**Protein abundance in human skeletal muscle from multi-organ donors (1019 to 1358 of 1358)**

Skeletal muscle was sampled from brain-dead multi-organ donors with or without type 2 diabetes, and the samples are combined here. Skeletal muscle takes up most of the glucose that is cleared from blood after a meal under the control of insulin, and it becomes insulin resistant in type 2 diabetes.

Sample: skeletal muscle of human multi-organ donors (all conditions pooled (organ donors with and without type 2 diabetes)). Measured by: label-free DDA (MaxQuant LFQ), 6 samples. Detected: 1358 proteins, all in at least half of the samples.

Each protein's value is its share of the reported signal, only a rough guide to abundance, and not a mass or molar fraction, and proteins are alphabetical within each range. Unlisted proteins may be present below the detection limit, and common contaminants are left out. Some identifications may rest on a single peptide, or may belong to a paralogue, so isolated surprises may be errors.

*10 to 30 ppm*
- ACLY, ATP-citrate synthase [P53396]
- CAND1, Cullin-associated NEDD8-dissociated protein 1 [Q86VP6]
- CCT7, T-complex protein 1 subunit eta [Q99832]
- CD99, CD99 antigen [P14209]
- CSNK2A1/CSNK2A3, Casein kinase II subunit alpha [P68400]
- FITM1, Fat storage-inducing transmembrane protein 1 [A5D6W6]
- ILK, Scaffold protein ILK [Q13418]
- ITIH2, Inter-alpha-trypsin inhibitor heavy chain H2 [P19823]
- RPS3, Small ribosomal subunit protein uS3 [P23396]
- SEPTIN2, Septin-2 [Q15019]
- SND1, Staphylococcal nuclease domain-containing protein 1 [Q7KZF4]
- STUB1, E3 ubiquitin-protein ligase CHIP [Q9UNE7]
- TMEM205, Transmembrane protein 205 [Q6UW68]
- TXNDC12, Thioredoxin domain-containing protein 12 [O95881]
- XPO1, Exportin-1 [O14980]

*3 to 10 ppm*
- A1BG, Alpha-1B-glycoprotein [P04217]
- AARS1, Alanine--tRNA ligase, cytoplasmic [P49588]
- ABCE1, ATP-binding cassette sub-family E member 1 [P61221]
- ABCF1, ATP-binding cassette sub-family F member 1 [Q8NE71]
- ACO1, Cytoplasmic aconitate hydratase [P21399]
- ACOT13, Acyl-coenzyme A thioesterase 13 [Q9NPJ3]
- ACOT9, Acyl-coenzyme A thioesterase 9, mitochondrial [Q9Y305]
- ACSF2, Medium-chain acyl-CoA ligase ACSF2, mitochondrial [Q96CM8]
- ACSL3, Fatty acid CoA ligase Acsl3 [O95573]
- ACTR2, Actin-related protein 2 [P61160]
- ACY1, Aminoacylase-1 [Q03154]
- AGO2, Protein argonaute-2 [Q9UKV8]
- AKR1C3, Aldo-keto reductase family 1 member C3 [P42330]
- AMBP, Protein AMBP [P02760]
- ANP32A, Acidic leucine-rich nuclear phosphoprotein 32 family member A [P39687]
- ANXA4, Annexin A4 [P09525]
- AP1B1, AP-1 complex subunit beta-1 [Q10567]
- APOA4, Apolipoprotein A-IV [P06727]
- APOE, Apolipoprotein E [P02649]
- APOO, MICOS complex subunit MIC26 [Q9BUR5]
- APRT, Adenine phosphoribosyltransferase [P07741]
- AQP4, Aquaporin-4 [P55087]
- ARHGAP1, Rho GTPase-activating protein 1 [Q07960]
- ARHGDIB, Rho GDP-dissociation inhibitor 2 [P52566]
- ARMT1, Damage-control phosphatase ARMT1 [Q9H993]
- ARPC2, Actin-related protein 2/3 complex subunit 2 [O15144]
- ART3, Ecto-ADP-ribosyltransferase 3 [Q13508]
- ASAH1, Acid ceramidase [Q13510]
- ASPN, Asporin [Q9BXN1]
- ATP6AP2, Renin receptor [O75787]
- ATP6V1A, V-type proton ATPase catalytic subunit A [P38606]
- BCAP29, B-cell receptor-associated protein 29 [Q9UHQ4]
- BCAT2, Branched-chain-amino-acid aminotransferase, mitochondrial [O15382]
- BLVRA, Biliverdin reductase A [P53004]
- BTF3, Transcription factor BTF3 [P20290]
- BZW2, eIF5-mimic protein 1 [Q9Y6E2]
- C5, Complement C5 [P01031]
- CADPS, Calcium-dependent secretion activator 1 [Q9ULU8]
- CD38, ADP-ribosyl cyclase/cyclic ADP-ribose hydrolase 1 [P28907]
- CD44, CD44 antigen [P16070]
- CELA2A, Chymotrypsin-like elastase family member 2A [P08217]
- CFB, Complement factor B [P00751]
- CFH, Complement factor H [P08603]
- CHMP4B, Charged multivesicular body protein 4b [Q9H444]
- CHORDC1, Cysteine and histidine-rich domain-containing protein 1 [Q9UHD1]
- CIRBP, Cold-inducible RNA-binding protein [Q14011]
- CMA1, Chymase [P23946]
- CNDP2, Cytosolic non-specific dipeptidase [Q96KP4]
- CNP, 2',3'-cyclic-nucleotide 3'-phosphodiesterase [P09543]
- COMT, Catechol O-methyltransferase [P21964]
- COPA, Coatomer subunit alpha [P53621]
- COPB1, Coatomer subunit beta [P53618]
- COPS6, COP9 signalosome complex subunit 6 [Q7L5N1]
- COPS8, COP9 signalosome complex subunit 8 [Q99627]
- COQ10A, Coenzyme Q-binding protein COQ10 homolog A, mitochondrial [Q96MF6]
- COQ5, 2-methoxy-6-polyprenyl-1,4-benzoquinol methylase, mitochondrial [Q5HYK3]
- CPA2, Carboxypeptidase A2 [P48052]
- CPE, Carboxypeptidase E [P16870]
- CRIP2, Cysteine-rich protein 2 [P52943]
- CRMP1, Dihydropyrimidinase-related protein 1 [Q14194]
- CSDE1, Cold shock domain-containing protein E1 [O75534]
- CUL1, Cullin-1 [Q13616]
- CUL2, Cullin-2 [Q13617]
- CUL3, Cullin-3 [Q13618]
- CUL4B, Cullin-4B [Q13620]
- CYRIB, CYFIP-related Rac1 interactor B [Q9NUQ9]
- DCAF6, DDB1- and CUL4-associated factor 6 [Q58WW2]
- DCUN1D1, DCN1-like protein 1 [Q96GG9]
- DDOST, Dolichyl-diphosphooligosaccharide--protein glycosyltransferase 48 kDa subunit [P39656]
- DDX6, Probable ATP-dependent RNA helicase DDX6 [P26196]
- DEPTOR, DEP domain-containing mTOR-interacting protein [Q8TB45]
- DGLUCY, D-glutamate cyclase, mitochondrial [Q7Z3D6]
- DNAJA1, DnaJ homolog subfamily A member 1 [P31689]
- DNAJA4, DnaJ homolog subfamily A member 4 [Q8WW22]
- DNM2, Dynamin-2 [P50570]
- DNPH1, 5-hydroxymethyl-dUMP N-hydrolase [O43598]
- DPP3, Dipeptidyl peptidase 3 [Q9NY33]
- DSTN, Destrin [P60981]
- EFTUD2, 116 kDa U5 small nuclear ribonucleoprotein component [Q15029]
- EIF3A, Eukaryotic translation initiation factor 3 subunit A [Q14152]
- EIF3B, Eukaryotic translation initiation factor 3 subunit B [P55884]
- EIF3K, Eukaryotic translation initiation factor 3 subunit K [Q9UBQ5]
- EIF4A1, Eukaryotic initiation factor 4A-I [P60842]
- EIF4B, Eukaryotic translation initiation factor 4B [P23588]
- EIF4G2, Eukaryotic translation initiation factor 4 gamma 2 [P78344]
- ENDOD1, Endonuclease domain-containing 1 protein [O94919]
- ENOPH1, Enolase-phosphatase E1 [Q9UHY7]
- EPB41, Protein 4.1 [P11171]
- EPB41L2, Band 4.1-like protein 2 [O43491]
- EPDR1, Mammalian ependymin-related protein 1 [Q9UM22]
- ERGIC1, Endoplasmic reticulum-Golgi intermediate compartment protein 1 [Q969X5]
- ERH, Enhancer of rudimentary homolog [P84090]
- ERP44, Endoplasmic reticulum resident protein 44 [Q9BS26]
- ETF1, Eukaryotic peptide chain release factor subunit 1 [P62495]
- ETHE1, Persulfide dioxygenase ETHE1, mitochondrial [O95571]
- F2, Prothrombin [P00734]
- FAF1, FAS-associated factor 1 [Q9UNN5]
- FAH, Fumarylacetoacetase [P16930]
- FAHD1, Oxaloacetate tautomerase FAHD1, mitochondrial [Q6P587]
- FAHD2A/FAHD2B, Oxaloacetate tautomerase FAHD2A, mitochondrial [Q96GK7]
- FASN, Fatty acid synthase [P49327]
- FDPS, Farnesyl pyrophosphate synthase [P14324]
- FIS1, Mitochondrial fission 1 protein [Q9Y3D6]
- FKBP4, Peptidyl-prolyl cis-trans isomerase FKBP4 [Q02790]
- FKBP5, Peptidyl-prolyl cis-trans isomerase FKBP5 [Q13451]
- FLNB, Filamin-B [O75369]
- FUBP1, Far upstream element-binding protein 1 [Q96AE4]
- GAA, Lysosomal alpha-glucosidase [P10253]
- GATM, Glycine amidinotransferase, mitochondrial [P50440]
- GC, Vitamin D-binding protein [P02774]
- GCN1, Stalled ribosome sensor GCN1 [Q92616]
- GDI1, Rab GDP dissociation inhibitor alpha [P31150]
- GET3, ATPase GET3 [O43681]
- GLUL, Glutamine synthetase [P15104]
- GMPPB, Mannose-1-phosphate guanylyltransferase catalytic subunit beta [Q9Y5P6]
- GMPR, GMP reductase 1 [P36959]
- GMPS, GMP synthase [glutamine-hydrolyzing] [P49915]
- GNAS, Guanine nucleotide-binding protein G(s) subunit alpha isoforms XLas [Q5JWF2]
- GOLGA4, Golgin subfamily A member 4 [Q13439]
- GOLGB1, Golgin subfamily B member 1 [Q14789]
- GOSR1, Golgi SNAP receptor complex member 1 [O95249]
- GPRIN3, G protein-regulated inducer of neurite outgrowth 3 [Q6ZVF9]
- GTF2I, General transcription factor II-I [P78347]
- H1-10, Histone H1.10 [Q92522]
- HINT3, Adenosine 5'-monophosphoramidase HINT3 [Q9NQE9]
- HNRNPH3, Heterogeneous nuclear ribonucleoprotein H3 [P31942]
- HNRNPUL2, Heterogeneous nuclear ribonucleoprotein U-like protein 2 [Q1KMD3]
- HP1BP3, Heterochromatin protein 1-binding protein 3 [Q5SSJ5]
- HPCAL1, Hippocalcin-like protein 1 [P37235]
- HUWE1, E3 ubiquitin-protein ligase HUWE1 [Q7Z6Z7]
- IGHG3, Immunoglobulin heavy constant gamma 3 [P01860]
- IGHM, Immunoglobulin heavy constant mu [P01871]
- ILF3, Interleukin enhancer-binding factor 3 [Q12906]
- ITGA7, Integrin alpha-7 [Q13683]
- ITIH1, Inter-alpha-trypsin inhibitor heavy chain H1 [P19827]
- ITIH4, Inter-alpha-trypsin inhibitor heavy chain H4 [Q14624]
- KGD4, Alpha-ketoglutarate dehydrogenase component 4 [P82909]
- KIF5B, Kinesin-1 heavy chain [P33176]
- KRT8, Keratin, type II cytoskeletal 8 [P05787]
- LAMP2, Lysosome-associated membrane glycoprotein 2 [P13473]
- LAMTOR5, Ragulator complex protein LAMTOR5 [O43504]
- LARP1, La-related protein 1 [Q6PKG0]
- LARS1, Leucine--tRNA ligase, cytoplasmic [Q9P2J5]
- LGALS3BP, Galectin-3-binding protein [Q08380]
- LHPP, Phospholysine phosphohistidine inorganic pyrophosphate phosphatase [Q9H008]
- LIMCH1, LIM and calponin homology domains-containing protein 1 [Q9UPQ0]
- LONP1, Lon protease homolog, mitochondrial [P36776]
- LPP, Lipoma-preferred partner [Q93052]
- LSS, Lanosterol synthase [P48449]
- LYZ, Lysozyme C [P61626]
- MACF1, Microtubule actin crosslinking factor 1 [H3BPE1]
- MAOA, Amine oxidase [flavin-containing] A [P21397]
- MAP1B, Microtubule-associated protein 1B [P46821]
- MAP2K3, Dual specificity mitogen-activated protein kinase kinase 3 [P46734]
- MAPRE1, Microtubule-associated protein RP/EB family member 1 [Q15691]
- MCU, Calcium uniporter protein, mitochondrial [Q8NE86]
- MECP2, Methyl-CpG-binding protein 2 [P51608]
- MECR, Enoyl-[acyl-carrier-protein] reductase, mitochondrial [Q9BV79]
- METAP1, Methionine aminopeptidase 1 [P53582]
- METTL26, Methyltransferase-like 26 [Q96S19]
- MIA3, Transport and Golgi organization protein 1 homolog [Q5JRA6]
- MVP, Major vault protein [Q14764]
- MYO1B, Unconventional myosin-Ib [O43795]
- MYO1C, Unconventional myosin-Ic [O00159]
- NAA50, N-alpha-acetyltransferase 50 [Q9GZZ1]
- NAE1, NEDD8-activating enzyme E1 regulatory subunit [Q13564]
- NARS1, Asparagine--tRNA ligase, cytoplasmic [O43776]
- NCOR2, Nuclear receptor corepressor 2 [Q9Y618]
- NDUFA12, NADH dehydrogenase [ubiquinone] 1 alpha subcomplex subunit 12 [Q9UI09]
- NDUFA6, NADH dehydrogenase [ubiquinone] 1 alpha subcomplex subunit 6 [P56556]
- NDUFB7, NADH dehydrogenase [ubiquinone] 1 beta subcomplex subunit 7 [P17568]
- NDUFB8, NADH dehydrogenase [ubiquinone] 1 beta subcomplex subunit 8, mitochondrial [O95169]
- NDUFC1, NADH dehydrogenase [ubiquinone] 1 subunit C1, mitochondrial [O43677]
- NDUFS5, NADH dehydrogenase [ubiquinone] iron-sulfur protein 5 [O43920]
- NHLRC2, NHL repeat-containing protein 2 [Q8NBF2]
- NIT2, Omega-amidase NIT2 [Q9NQR4]
- NONO, Non-POU domain-containing octamer-binding protein [Q15233]
- NUCB1, Nucleobindin-1 [Q02818]
- NUDC, Nuclear migration protein nudC [Q9Y266]
- NUDT9, ADP-ribose pyrophosphatase, mitochondrial [Q9BW91]
- NUP153, Nuclear pore complex protein Nup153 [P49790]
- OSBP, Oxysterol-binding protein 1 [P22059]
- PACRGL, PACRG-like protein [Q8N7B6]
- PAICS, Bifunctional phosphoribosylaminoimidazole carboxylase/phosphoribosylaminoimidazole succinocarboxamide synthetase [P22234]
- PAK2, Serine/threonine-protein kinase PAK 2 [Q13177]
- PALLD, Palladin [Q8WX93]
- PAM, Peptidyl-glycine alpha-amidating monooxygenase [P19021]
- PANK4, 4'-phosphopantetheine phosphatase [Q9NVE7]
- PARP1, Poly [ADP-ribose] polymerase 1 [P09874]
- PARVA, Alpha-parvin [Q9NVD7]
- PARVB, Beta-parvin [Q9HBI1]
- PCSK2, Neuroendocrine convertase 2 [P16519]
- PDCD6IP, Programmed cell death 6-interacting protein [Q8WUM4]
- PDIA2, Protein disulfide-isomerase A2 [Q13087]
- PERM1, PGC-1 and ERR-induced regulator in muscle protein 1 [Q5SV97]
- PFDN2, Prefoldin subunit 2 [Q9UHV9]
- PLS3, Plastin-3 [P13797]
- PNP, Purine nucleoside phosphorylase [P00491]
- PPA2, Inorganic pyrophosphatase 2, mitochondrial [Q9H2U2]
- PPIB, Peptidyl-prolyl cis-trans isomerase B [P23284]
- PPID, Peptidyl-prolyl cis-trans isomerase D [Q08752]
- PPIF, Peptidyl-prolyl cis-trans isomerase F, mitochondrial [P30405]
- PPP1R12B, Protein phosphatase 1 regulatory subunit 12B [O60237]
- PPP1R1A, Protein phosphatase 1 regulatory subunit 1A [Q13522]
- PPP1R2/PPP1R2B, Protein phosphatase inhibitor 2 [P41236]
- PPP3CB, Serine/threonine-protein phosphatase 2B catalytic subunit beta isoform [P16298]
- PREB, Guanine nucleotide-exchange factor SEC12 [Q9HCU5]
- PRKAG1, 5'-AMP-activated protein kinase subunit gamma-1 [P54619]
- PRKDC, DNA-dependent protein kinase catalytic subunit [P78527]
- PRMT1, Protein arginine N-methyltransferase 1 [Q99873]
- PRMT5, Protein arginine N-methyltransferase 5 [O14744]
- PSAP, Prosaposin [P07602]
- PSMA4, Proteasome subunit alpha type-4 [P25789]
- PSMD8, 26S proteasome non-ATPase regulatory subunit 8 [P48556]
- PSMD9, 26S proteasome non-ATPase regulatory subunit 9 [O00233]
- PSMF1, Proteasome inhibitor PI31 subunit [Q92530]
- PTPA, Serine/threonine-protein phosphatase 2A activator [Q15257]
- PTPN11, Tyrosine-protein phosphatase non-receptor type 11 [Q06124]
- PYGB, Glycogen phosphorylase, brain form [P11216]
- RAB11FIP3, Rab11 family-interacting protein 3 [O75154]
- RAB2A, Ras-related protein Rab-2A [P61019]
- RARS1, Arginine--tRNA ligase, cytoplasmic [P54136]
- RBBP7, Histone-binding protein RBBP7 [Q16576]
- RCN1, Reticulocalbin-1 [Q15293]
- RCN2, Reticulocalbin-2 [Q14257]
- RIDA, 2-iminobutanoate/2-iminopropanoate deaminase [P52758]
- RNF123, E3 ubiquitin-protein ligase RNF123 [Q5XPI4]
- RPL10L, Ribosomal protein uL16-like [Q96L21]
- RPL14, Large ribosomal subunit protein eL14 [P50914]
- RPL22, Large ribosomal subunit protein eL22 [P35268]
- RPL34, Large ribosomal subunit protein eL34 [P49207]
- RPL35, Large ribosomal subunit protein uL29 [P42766]
- RPS25, Small ribosomal subunit protein eS25 [P62851]
- RPS28, Small ribosomal subunit protein eS28 [P62857]
- RPS8, Small ribosomal subunit protein eS8 [P62241]
- RRAGA/RRAGB, Ras-related GTP-binding protein A [Q7L523]
- RTCA, RNA 3'-terminal phosphate cyclase [O00442]
- RTN1, Reticulon-1 [Q16799]
- SAFB, Scaffold attachment factor B1 [Q15424]
- SAMHD1, Deoxynucleoside triphosphate triphosphohydrolase SAMHD1 [Q9Y3Z3]
- SCP2, Sterol carrier protein 2 [P22307]
- SCRN1, Secernin-1 [Q12765]
- SEPTIN11, Septin-11 [Q9NVA2]
- SERPIND1, Heparin cofactor 2 [P05546]
- SERPINF2, Alpha-2-antiplasmin [P08697]
- SERPING1, Plasma protease C1 inhibitor [P05155]
- SF3B1, Splicing factor 3B subunit 1 [O75533]
- SFPQ, Splicing factor, proline- and glutamine-rich [P23246]
- SH3GLB1, Endophilin-B1 [Q9Y371]
- SLC4A4, Electrogenic sodium bicarbonate cotransporter 1 [Q9Y6R1]
- SNRPB/SNRPN, Small nuclear ribonucleoprotein-associated proteins B and B' [P14678]
- SNTB2, Beta-2-syntrophin [Q13425]
- SNX1, Sorting nexin-1 [Q13596]
- SNX2, Sorting nexin-2 [O60749]
- SORBS2, Sorbin and SH3 domain-containing protein 2 [O94875]
- SRRM2, Serine/arginine repetitive matrix protein 2 [Q9UQ35]
- SSBP1, Single-stranded DNA-binding protein, mitochondrial [Q04837]
- STAM, Signal transducing adapter molecule 1 [Q92783]
- STRN3, Striatin-3 [Q13033]
- SUN1, SUN domain-containing protein 1 [O94901]
- SZRD1, SUZ RNA-binding domain-containing [Q7Z422]
- TAF15, TATA-binding protein-associated factor 2N [Q92804]
- TARDBP, TAR DNA-binding protein 43 [Q13148]
- TARS1, Threonine--tRNA ligase 1, cytoplasmic [P26639]
- TBCB, Tubulin-folding cofactor B [Q99426]
- THOP1, Thimet oligopeptidase [P52888]
- TIMM13, Mitochondrial import inner membrane translocase subunit Tim13 [Q9Y5L4]
- TIMM9, Mitochondrial import inner membrane translocase subunit Tim9 [Q9Y5J7]
- TKT, Transketolase [P29401]
- TMPO, Lamina-associated polypeptide 2, isoforms beta/gamma [P42167]
- TOR1AIP2, Torsin-1A-interacting protein 2 [Q8NFQ8]
- TP53BP1, TP53-binding protein 1 [Q12888]
- TPD52L2, Tumor protein D54 [O43399]
- TXLNB, Beta-taxilin [Q8N3L3]
- UBA3, NEDD8-activating enzyme E1 catalytic subunit [Q8TBC4]
- UBR4, E3 ubiquitin-protein ligase UBR4 [Q5T4S7]
- USP47, Ubiquitin carboxyl-terminal hydrolase 47 [Q96K76]
- VPS4B, Vacuolar protein sorting-associated protein 4B [O75351]
- WDR77, Methylosome protein WDR77 [Q9BQA1]
- XPNPEP1, Xaa-Pro aminopeptidase 1 [Q9NQW7]
- YARS1, Tyrosine--tRNA ligase, cytoplasmic [P54577]

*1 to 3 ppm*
- ABHD11, sn-1-specific diacylglycerol lipase ABHD11 [Q8NFV4]
- ALDH1L2, Mitochondrial 10-formyltetrahydrofolate dehydrogenase [Q3SY69]
- CES2, Cocaine esterase [O00748]
- CHGB, Secretogranin-1 [P05060]
- CKB, Creatine kinase B-type [P12277]
- COG4, Conserved oligomeric Golgi complex subunit 4 [Q9H9E3]
- CPB1, Carboxypeptidase B [P15086]
- CRK, Adapter molecule crk [P46108]
- CTTN, Src substrate cortactin [Q14247]
- DNM1, Dynamin-1 [Q05193]
- EIF2B2, Translation initiation factor eIF2B subunit beta [P49770]
- GFPT1, Glutamine--fructose-6-phosphate aminotransferase [isomerizing] 1 [Q06210]
- GSS, Glutathione synthetase [P48637]
- H6PD, GDH/6PGL endoplasmic bifunctional protein [O95479]
- HACD1, Very-long-chain (3R)-3-hydroxyacyl-CoA dehydratase 1 [B0YJ81]
- HK2, Hexokinase-2 [P52789]
- HPRT1, Hypoxanthine-guanine phosphoribosyltransferase [P00492]
- HYOU1, Hypoxia up-regulated protein 1 [Q9Y4L1]
- IARS1, Isoleucine--tRNA ligase, cytoplasmic [P41252]
- IGFALS, Insulin-like growth factor-binding protein complex acid labile subunit [P35858]
- IQGAP1, Ras GTPase-activating-like protein IQGAP1 [P46940]
- KHSRP, Far upstream element-binding protein 2 [Q92945]
- KNG1, Kininogen-1 [P01042]
- KRT18, Keratin, type I cytoskeletal 18 [P05783]
- LRRC59, Leucine-rich repeat-containing protein 59 [Q96AG4]
- MAT2B, Methionine adenosyltransferase 2 subunit beta [Q9NZL9]
- MCCC2, Methylcrotonoyl-CoA carboxylase beta chain, mitochondrial [Q9HCC0]
- NUMA1, Nuclear mitotic apparatus protein 1 [Q14980]
- PDIA4, Protein disulfide-isomerase A4 [P13667]
- PGM2L1, Glucose 1,6-bisphosphate synthase [Q6PCE3]
- PPP2R5E, Serine/threonine-protein phosphatase 2A 56 kDa regulatory subunit epsilon isoform [Q16537]
- PRKAG3, 5'-AMP-activated protein kinase subunit gamma-3 [Q9UGI9]
- RRBP1, Ribosome-binding protein 1 [Q9P2E9]
- SARDH, Sarcosine dehydrogenase, mitochondrial [Q9UL12]
- SIRT5, NAD-dependent protein deacylase sirtuin-5, mitochondrial [Q9NXA8]
- STXBP1, Syntaxin-binding protein 1 [P61764]
- THBS1, Thrombospondin-1 [P07996]
- TRIM28, Transcription intermediary factor 1-beta [Q13263]
- VAT1, Synaptic vesicle membrane protein VAT-1 homolog [Q99536]
- VGF, Neurosecretory protein VGF [O15240]

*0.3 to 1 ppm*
- CEL, Bile salt-activated lipase [P19835]
- DSP, Desmoplakin [P15924]
- GCG, Pro-glucagon [P01275]
- NUCB2, Nucleobindin-2 [P80303]